Metabolites in cisterna magna cerebrospinal fluid of male Sprague-Dawley rats during the light phase

Cerebrospinal fluid was drawn by cisterna magna puncture from young adult male Sprague-Dawley rats kept on a 12:12 light-dark cycle. Sampling took place eight hours after lights-on (ZT8), when these nocturnal animals are normally resting. The rats were under ketamine-xylazine anaesthesia and mechanically ventilated. Small polar and semipolar metabolites were profiled by untargeted reversed-phase liquid chromatography-mass spectrometry.

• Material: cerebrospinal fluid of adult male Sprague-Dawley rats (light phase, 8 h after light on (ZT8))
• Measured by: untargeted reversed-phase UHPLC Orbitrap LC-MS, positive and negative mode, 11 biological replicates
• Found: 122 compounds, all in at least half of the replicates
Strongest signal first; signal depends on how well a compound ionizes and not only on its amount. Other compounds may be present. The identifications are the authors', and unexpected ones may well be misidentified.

• Lactic acid
• Choline
• Glutamic acid
• Creatinine
• Nicotinamide
• Hexose
• Glutamine
• Galactosamine or Glucosamine
• Betaine
• Ascorbic acid
• Histidine
• Threonic acid
• Pyridoxal
• Urea
• Glycolic acid
• Carnitine
• Pantothenic acid
• Pyroglutamic acid
• Pyruvic acid
• 4-Methyl-2-oxovaleric acid
• Hydroxyhippuric acid
• Leucine
• Citric acid
• Arginine
• Tyrosine
• Lysine
• 2-Aminoadipic acid
• Hydroxyphenyllactic acid
• Thiamine
• 3-Methylhistidine
• Homoserine
• 2-Hydroxybutyric acid or 3-Hydroxybutyric acid
• Alanine
• 1-Methyladenosine
• Deoxycytidine
• Isoleucine
• 3-Methyl-2-oxovaleric acid
• Pentose
• N-Acetylneuraminic acid
• 7-Methylguanine
• cis-Aconitic acid
• Deoxyuridine
• Taurine
• Creatine
• Malic acid
• Uridine
• 2-Oxoglutaric acid
• Xanthine
• Trigonelline
• Galactonic acid
• Proline
• Inosine
• N-Acetylglutamine
• Uric acid
• Phosphocholine
• Adenosine
• Allantoin
• Serine
• Pipecolic acid
• Ornithine
• Thymidine
• Phenylalanine
• Uracil
• 4-Guanidinobutyric acid
• Melatonin
• N-Acetylalanine
• 2-Ethylhydracrylic acid
• Glyceric acid
• Hypoxanthine
• Citrulline
• 5-Hydroxyindoleacetic acid
• Acetylcholine
• Cytosine
• Cytidine
• N-Acetylaspartic acid
• Anserine
• 5-Methyltetrahydrofolic acid
• 2-Hydroxyquinoline
• N-Acetylglycine
• Hexanoylglycine
• Dopamine
• Glucuronic acid
• Methionine
• 3-(1-Hydroxyethyl)-2,3,6,7,8,8a-hexahydropyrrolo[1,2-a]pyrazine-1,4-dione
• 4-Hydroxyproline
• Phosphoenolpyruvic acid
• Tryptophan
• N-Acetylornithine
• 5-Methylcytosine
• 5-Methoxytryptophan
• Asparagine
• Methionine sulfoxide
• Glycine
• N-Acetyllysine
• Thymine
• Indole-3-acetic acid
• O-Acetylserine
• Carnosine
• 3-Methoxy-4-hydroxyphenylglycol sulfate
• Homoarginine
• Acetylhistidine
• Erythritol or Threitol
• Riboflavin
• N-Acetylglucosamine
• N-Acetylarginine
• Methylmalonic acid
• N-Acetyltyrosine
• Guanidoacetic acid
• N8-Acetylspermidine
• 5-Methyluridine
• 2-Methylbutyrylglycine
• Cystine
• N-Acetylphenylalanine
• Hippuric acid
• Guanosine
• Argininosuccinic acid
• Indole-3-propionic acid
• Glutathione disulfide
• N-Acetylmethionine
• Homocitrulline
• N-Formylmethionine
• Urocanic acid

Lactic acid, choline, glutamic acid, creatinine and nicotinamide give the strongest signals, followed by hexose and glutamine. Several citric acid cycle intermediates (citric, cis-aconitic, malic and 2-oxoglutaric acid) and many free amino acids are detected at lower signal, and melatonin is found at a low level in this daytime fluid. Electrospray response differs widely between compounds, so signal rank is only a rough guide to how much of each metabolite is present.